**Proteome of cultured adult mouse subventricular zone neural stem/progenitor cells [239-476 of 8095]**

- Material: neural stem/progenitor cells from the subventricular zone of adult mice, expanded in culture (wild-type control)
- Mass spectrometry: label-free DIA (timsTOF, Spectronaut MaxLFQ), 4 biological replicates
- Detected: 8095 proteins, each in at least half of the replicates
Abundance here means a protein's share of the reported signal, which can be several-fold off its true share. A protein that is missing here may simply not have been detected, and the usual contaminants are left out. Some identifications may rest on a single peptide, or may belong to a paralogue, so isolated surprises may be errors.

| gene | protein | share (%) |
| --- | --- | --- |
| Psmd2 | 26S proteasome non-ATPase regulatory subunit 2 | 0.079 |
| Mcm4 | DNA replication licensing factor MCM4 | 0.079 |
| Rpl24 | Large ribosomal subunit protein eL24 | 0.079 |
| Rpl26 | Large ribosomal subunit protein uL24 | 0.079 |
| Atp5pd | ATP synthase peripheral stalk subunit d, mitochondrial | 0.079 |
| Mcm6 | DNA replication licensing factor MCM6 | 0.078 |
| Rpl11 | Large ribosomal subunit protein uL5 | 0.078 |
| Got2 | Aspartate aminotransferase, mitochondrial | 0.078 |
| Rps14 | Small ribosomal subunit protein uS11 | 0.078 |
| Phb1 | Prohibitin 1 | 0.078 |
| Eftud2 | 116 kDa U5 small nuclear ribonucleoprotein component | 0.078 |
| Rpl5 | Large ribosomal subunit protein uL18 | 0.078 |
| Ywhab | 14-3-3 protein beta/alpha | 0.077 |
| Rps16 | Small ribosomal subunit protein uS9 | 0.077 |
| Rbbp4 | Histone-binding protein RBBP4 | 0.077 |
| Rpl14 | Large ribosomal subunit protein eL14 | 0.077 |
| Calm1/Calm2/Calm3 | Calmodulin-1 | 0.077 |
| Sdhb | Succinate dehydrogenase [ubiquinone] iron-sulfur subunit, mitochondrial | 0.077 |
| Dars1 | Aspartate--tRNA ligase, cytoplasmic | 0.076 |
| Atp5po | ATP synthase peripheral stalk subunit OSCP, mitochondrial | 0.076 |
| Cdc42 | Cell division control protein 42 homolog | 0.076 |
| Dhx15 | ATP-dependent RNA helicase DHX15 | 0.076 |
| Ephx1 | Epoxide hydrolase 1 | 0.075 |
| Pgls | 6-phosphogluconolactonase | 0.074 |
| Ank2 | Ankyrin-2 | 0.074 |
| Hdlbp | Vigilin | 0.074 |
| Mcm5 | DNA replication licensing factor MCM5 | 0.074 |
| Ywhah | 14-3-3 protein eta | 0.074 |
| Vdac1 | Non-selective voltage-gated ion channel VDAC1 | 0.074 |
| Pdia4 | Protein disulfide-isomerase A4 | 0.074 |
| Got1 | Aspartate aminotransferase, cytoplasmic | 0.073 |
| Ogdh | 2-oxoglutarate dehydrogenase complex component E1 | 0.073 |
| Ddah1 | N(G),N(G)-dimethylarginine dimethylaminohydrolase 1 | 0.073 |
| Sf3b3 | Splicing factor 3B subunit 3 | 0.073 |
| Dnaja1 | DnaJ homolog subfamily A member 1 | 0.073 |
| Ppa1 | Inorganic pyrophosphatase | 0.073 |
| Immt | MICOS complex subunit Mic60 | 0.073 |
| Acat1 | Acetyl-CoA acetyltransferase, mitochondrial | 0.073 |
| Aacs | Acetoacetyl-CoA synthetase | 0.072 |
| Copa | Coatomer subunit alpha | 0.072 |
| Kif5b | Kinesin-1 heavy chain | 0.072 |
| H3c1 | Histone H3.1 | 0.072 |
| Glo1 | Lactoylglutathione lyase | 0.072 |
| Psmd1 | 26S proteasome non-ATPase regulatory subunit 1 | 0.072 |
| Rpl17 | Large ribosomal subunit protein uL22 | 0.072 |
| Eif2s3x | Eukaryotic translation initiation factor 2 subunit 3, X-linked | 0.071 |
| Mthfd1l | Monofunctional C1-tetrahydrofolate synthase, mitochondrial | 0.071 |
| Ssb | Lupus La protein homolog | 0.071 |
| Rab31 | Ras-related protein Rab-31 | 0.071 |
| Eif4g1 | Eukaryotic translation initiation factor 4 gamma 1 | 0.071 |
| Sf3b1 | Splicing factor 3B subunit 1 | 0.071 |
| Trap1 | Heat shock protein 75 kDa, mitochondrial | 0.071 |
| Supt16h | FACT complex subunit SPT16 | 0.07 |
| Ilf3 | Interleukin enhancer-binding factor 3 | 0.07 |
| Tnpo1 | Transportin-1 | 0.07 |
| Sod1 | Superoxide dismutase [Cu-Zn] | 0.07 |
| Rps15a | Small ribosomal subunit protein uS8 | 0.069 |
| Hsph1 | Heat shock protein 105 kDa | 0.069 |
| Phb2 | Prohibitin-2 | 0.069 |
| Rrm1 | Ribonucleoside-diphosphate reductase large subunit | 0.069 |
| Oat | Ornithine aminotransferase, mitochondrial | 0.069 |
| Tpp2 | Tripeptidyl-peptidase 2 | 0.069 |
| Tpt1 | Translationally-controlled tumor protein | 0.069 |
| Gart | Trifunctional purine biosynthetic protein adenosine-3 | 0.069 |
| Idh2 | Isocitrate dehydrogenase [NADP], mitochondrial | 0.069 |
| Ap2a1 | AP-2 complex subunit alpha-1 | 0.069 |
| Ckap5 | Cytoskeleton-associated protein 5 | 0.068 |
| Chd4 | Chromodomain-helicase-DNA-binding protein 4 | 0.068 |
| Septin7 | Septin-7 | 0.068 |
| Nono | Non-POU domain-containing octamer-binding protein | 0.068 |
| Tubb2b | Tubulin beta-2B chain | 0.067 |
| Rpl18a | Large ribosomal subunit protein eL20 | 0.067 |
| Psmc6 | 26S proteasome regulatory subunit 10B | 0.067 |
| Psmc2 | 26S proteasome regulatory subunit 7 | 0.067 |
| Rps7 | Small ribosomal subunit protein eS7 | 0.066 |
| Usp5 | Ubiquitin carboxyl-terminal hydrolase 5 | 0.066 |
| G6pdx | Glucose-6-phosphate 1-dehydrogenase X | 0.066 |
| Gars1 | Glycine--tRNA ligase | 0.066 |
| Rpn2 | Dolichyl-diphosphooligosaccharide--protein glycosyltransferase subunit 2 | 0.065 |
| Hmgb2 | High mobility group protein B2 | 0.065 |
| Ldhb | L-lactate dehydrogenase B chain | 0.065 |
| Bax | Apoptosis regulator BAX | 0.065 |
| Aco1 | Cytoplasmic aconitate hydratase | 0.065 |
| Rhoa | Transforming protein RhoA | 0.064 |
| Idi1 | Isopentenyl-diphosphate Delta-isomerase 1 | 0.064 |
| Aldh18a1 | Delta-1-pyrroline-5-carboxylate synthase | 0.063 |
| Uggt1 | UDP-glucose:glycoprotein glucosyltransferase 1 | 0.063 |
| Psmd11 | 26S proteasome non-ATPase regulatory subunit 11 | 0.063 |
| Map2 | Microtubule-associated protein 2 | 0.063 |
| Nap1l4 | Nucleosome assembly protein 1-like 4 | 0.063 |
| Rtn4 | Reticulon-4 | 0.063 |
| Gpd2 | Glycerol-3-phosphate dehydrogenase, mitochondrial | 0.062 |
| Set | Protein SET | 0.062 |
| Rps13 | Small ribosomal subunit protein uS15 | 0.062 |
| Prmt1 | Protein arginine N-methyltransferase 1 | 0.062 |
| Psma7 | Proteasome subunit alpha type-7 | 0.062 |
| Copb2 | Coatomer subunit beta' | 0.062 |
| Smarca5 | SWI/SNF-related matrix-associated actin-dependent regulator of chromatin subfamily A member 5 | 0.062 |
| Rps10 | Small ribosomal subunit protein eS10 | 0.062 |
| Hnrnpc | Heterogeneous nuclear ribonucleoproteins C1/C2 | 0.061 |
| H1-4 | Histone H1.4 | 0.061 |
| Qki | KH domain-containing RNA-binding protein QKI | 0.061 |
| Stmn1 | Stathmin | 0.061 |
| Myl12b | Myosin regulatory light chain 12B | 0.061 |
| Kars1 | Lysine--tRNA ligase | 0.061 |
| Ncam1 | Neural cell adhesion molecule 1 | 0.061 |
| Eif3l | Eukaryotic translation initiation factor 3 subunit L | 0.06 |
| Prdx3 | Thioredoxin-dependent peroxide reductase, mitochondrial | 0.06 |
| Clic1 | Chloride intracellular channel protein 1 | 0.06 |
| Tpr | Nucleoprotein TPR | 0.06 |
| Lars1 | Leucine--tRNA ligase, cytoplasmic | 0.06 |
| Rac1 | Ras-related C3 botulinum toxin substrate 1 | 0.06 |
| Pdhb | Pyruvate dehydrogenase E1 component subunit beta, mitochondrial | 0.059 |
| Capzb | F-actin-capping protein subunit beta | 0.059 |
| Hnrnpdl | Heterogeneous nuclear ribonucleoprotein D-like | 0.059 |
| Wdr1 | WD repeat-containing protein 1 | 0.059 |
| Fkbp4 | Peptidyl-prolyl cis-trans isomerase FKBP4 | 0.059 |
| Capza1 | F-actin-capping protein subunit alpha-1 | 0.059 |
| Mtcl2 | Microtubule cross-linking factor 2 | 0.058 |
| Atp1a2 | Sodium/potassium-transporting ATPase subunit alpha-2 | 0.058 |
| Top1 | DNA topoisomerase 1 | 0.058 |
| Sh3bgrl | Adapter Sh3bgrl | 0.058 |
| Lap3 | Cytosol aminopeptidase | 0.058 |
| Cat | Catalase | 0.058 |
| Slc25a3 | Solute carrier family 25 member 3 | 0.058 |
| Smc2 | Structural maintenance of chromosomes protein 2 | 0.058 |
| Gstm1 | Glutathione S-transferase Mu 1 | 0.058 |
| Kpna2 | Importin subunit alpha-1 | 0.058 |
| Coro1c | Coronin-1C | 0.057 |
| Rcc2 | Protein RCC2 | 0.057 |
| Psma5 | Proteasome subunit alpha type-5 | 0.057 |
| Tfrc | Transferrin receptor protein 1 | 0.057 |
| Ubr4 | E3 ubiquitin-protein ligase UBR4 | 0.057 |
| Ddost | Dolichyl-diphosphooligosaccharide--protein glycosyltransferase 48 kDa subunit | 0.057 |
| Copb1 | Coatomer subunit beta | 0.057 |
| Nap1l1 | Nucleosome assembly protein 1-like 1 | 0.057 |
| Mars1 | Methionine--tRNA ligase, cytoplasmic | 0.056 |
| Crmp1 | Dihydropyrimidinase-related protein 1 | 0.056 |
| Ipo7 | Importin-7 | 0.056 |
| Nme1 | Nucleoside diphosphate kinase A | 0.056 |
| Pa2g4 | Proliferation-associated protein 2G4 | 0.056 |
| Ctnna1 | Catenin alpha-1 | 0.056 |
| Srsf3 | Serine/arginine-rich splicing factor 3 | 0.056 |
| Atxn10 | Ataxin-10 | 0.056 |
| Nucb1 | Nucleobindin-1 | 0.056 |
| Eif5a | Eukaryotic translation initiation factor 5A-1 | 0.055 |
| Ide | Insulin-degrading enzyme | 0.055 |
| Atp5me | ATP synthase F(0) complex subunit e, mitochondrial | 0.055 |
| Rps27l | Small ribosomal subunit protein eS27-like | 0.055 |
| Rpl18 | Large ribosomal subunit protein eL18 | 0.055 |
| Ptbp2 | Polypyrimidine tract-binding protein 2 | 0.055 |
| Ddx6 | Probable ATP-dependent RNA helicase DDX6 | 0.055 |
| Smc1a | Structural maintenance of chromosomes protein 1A | 0.055 |
| Rpl30 | Large ribosomal subunit protein eL30 | 0.054 |
| Txndc5 | Thioredoxin domain-containing protein 5 | 0.054 |
| Nasp | Nuclear autoantigenic sperm protein | 0.054 |
| Rps21 | Small ribosomal subunit protein eS21 | 0.054 |
| Arpc4 | Actin-related protein 2/3 complex subunit 4 | 0.054 |
| Clic4 | Chloride intracellular channel protein 4 | 0.054 |
| Atp5mf | ATP synthase F(0) complex subunit f, mitochondrial | 0.054 |
| Dock7 | Dedicator of cytokinesis protein 7 | 0.053 |
| Rpl13a | Large ribosomal subunit protein uL13 | 0.053 |
| Gtf2i | General transcription factor II-I | 0.053 |
| Ak2 | Adenylate kinase 2, mitochondrial | 0.053 |
| Atp5pb | ATP synthase peripheral stalk subunit b, mitochondrial | 0.053 |
| Psmc1 | 26S proteasome regulatory subunit 4 | 0.053 |
| Pak2 | Serine/threonine-protein kinase PAK 2 | 0.053 |
| Rbmxl1 | RNA binding motif protein, X-linked-like-1 | 0.053 |
| Rpl31 | Large ribosomal subunit protein eL31 | 0.053 |
| Hk1 | Hexokinase-1 | 0.053 |
| Ruvbl1 | RuvB-like 1 | 0.052 |
| Ruvbl2 | RuvB-like 2 | 0.052 |
| Pdha1 | Pyruvate dehydrogenase E1 component subunit alpha, somatic form, mitochondrial | 0.052 |
| Etfa | Electron transfer flavoprotein subunit alpha, mitochondrial | 0.052 |
| Psmd7 | 26S proteasome non-ATPase regulatory subunit 7 | 0.052 |
| Itgb1 | Integrin beta-1 | 0.052 |
| Erp29 | Endoplasmic reticulum resident protein 29 | 0.052 |
| Cmpk1 | UMP-CMP kinase | 0.052 |
| Cnn3 | Calponin-3 | 0.052 |
| Ssrp1 | FACT complex subunit SSRP1 | 0.052 |
| Ppid | Peptidyl-prolyl cis-trans isomerase D | 0.051 |
| Upf1 | Regulator of nonsense transcripts 1 | 0.051 |
| Acat2 | Acetyl-CoA acetyltransferase, cytosolic | 0.051 |
| Ppp1cc | Serine/threonine-protein phosphatase PP1-gamma catalytic subunit | 0.051 |
| Ecpas | Proteasome adapter and scaffold protein ECM29 | 0.051 |
| Myef2 | Myelin expression factor 2 | 0.051 |
| Smc3 | Structural maintenance of chromosomes protein 3 | 0.051 |
| Hsd17b12 | Very-long-chain 3-oxoacyl-CoA reductase | 0.051 |
| Myo6 | Unconventional myosin-VI | 0.051 |
| Slc3a2 | Amino acid transporter heavy chain SLC3A2 | 0.051 |
| Impdh2 | Inosine-5'-monophosphate dehydrogenase 2 | 0.05 |
| Rps17 | Small ribosomal subunit protein eS17 | 0.05 |
| Dctn2 | Dynactin subunit 2 | 0.05 |
| Rab6a | Ras-related protein Rab-6A | 0.05 |
| Ndufs1 | NADH-ubiquinone oxidoreductase 75 kDa subunit, mitochondrial | 0.05 |
| Numa1 | Nuclear mitotic apparatus protein 1 | 0.05 |
| Arcn1 | Coatomer subunit delta | 0.05 |
| Gstp1 | Glutathione S-transferase P 1 | 0.05 |
| Eif3e | Eukaryotic translation initiation factor 3 subunit E | 0.05 |
| Psmd6 | 26S proteasome non-ATPase regulatory subunit 6 | 0.05 |
| Naca | Nascent polypeptide-associated complex subunit alpha, muscle-specific form | 0.05 |
| Srm | Spermidine synthase | 0.049 |
| Hnrnpa0 | Heterogeneous nuclear ribonucleoprotein A0 | 0.049 |
| Rpl19 | Large ribosomal subunit protein eL19 | 0.049 |
| Septin11 | Septin-11 | 0.049 |
| Ptges3 | Prostaglandin E synthase 3 | 0.049 |
| U2af2 | Splicing factor U2AF 65 kDa subunit | 0.049 |
| Tjp1 | Tight junction protein 1 | 0.049 |
| Eif4g2 | Eukaryotic translation initiation factor 4 gamma 2 | 0.049 |
| Elavl1 | ELAV-like protein 1 | 0.049 |
| Glg1 | Golgi apparatus protein 1 | 0.049 |
| Eif4a3 | Eukaryotic initiation factor 4A-III | 0.049 |
| Hmgb3 | High mobility group protein B3 | 0.049 |
| Parp1 | Poly [ADP-ribose] polymerase 1 | 0.049 |
| Etfb | Electron transfer flavoprotein subunit beta | 0.049 |
| Acox1 | Peroxisomal acyl-coenzyme A oxidase 1 | 0.048 |
| Ipo4 | Importin-4 | 0.048 |
| Rangap1 | Ran GTPase-activating protein 1 | 0.048 |
| St13 | Hsc70-interacting protein | 0.048 |
| Abce1 | ATP-binding cassette sub-family E member 1 | 0.048 |
| Ctsd | Cathepsin D | 0.048 |
| Fh | Fumarate hydratase, mitochondrial | 0.048 |
| Atp6v1b2 | V-type proton ATPase subunit B, brain isoform | 0.048 |
| Atp5f1c | ATP synthase F(1) complex subunit gamma, mitochondrial | 0.048 |
| Camk2b | Calcium/calmodulin-dependent protein kinase type II subunit beta | 0.048 |
| Copg1 | Coatomer subunit gamma-1 | 0.048 |
| Arf3 | ADP-ribosylation factor 3 | 0.048 |
| Api5 | Apoptosis inhibitor 5 | 0.047 |
| Cluh | Clustered mitochondria protein homolog | 0.047 |
| Ctnnd1 | Catenin delta-1 | 0.047 |
| Smchd1 | Structural maintenance of chromosomes flexible hinge domain-containing protein 1 | 0.047 |
| Fus | RNA-binding protein FUS | 0.047 |
| Farsb | Phenylalanine--tRNA ligase beta subunit | 0.047 |
| H2ac4/H2ac6/H2ac7/… | Histone H2A type 1-B | 0.047 |
| Nup93 | Nuclear pore complex protein Nup93 | 0.046 |
| Cotl1 | Coactosin-like protein | 0.046 |
| Hnrnpll | Heterogeneous nuclear ribonucleoprotein L-like | 0.046 |
| Psip1 | PC4 and SFRS1-interacting protein | 0.046 |